**tmp1, Thymidylate kinase, Schizosaccharomyces pombe [P36590]**

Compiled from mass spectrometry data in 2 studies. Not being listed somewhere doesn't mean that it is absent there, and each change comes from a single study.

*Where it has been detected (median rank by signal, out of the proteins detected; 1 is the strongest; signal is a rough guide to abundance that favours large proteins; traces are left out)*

* cultured cells: #1400 of 2300 (1 study)

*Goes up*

* phosphate-free medium for 4 h vs before starvation, in Schizosaccharomyces pombe whole-cell lysates: 1.6-fold
* phosphate-free medium for 8 h vs before starvation, in Schizosaccharomyces pombe whole-cell lysates: 1.7-fold
* phosphate-free medium for 12 h vs before starvation, in Schizosaccharomyces pombe whole-cell lysates: 1.5-fold
* phosphate-free medium for 24 h vs before starvation, in Schizosaccharomyces pombe whole-cell lysates: 1.4-fold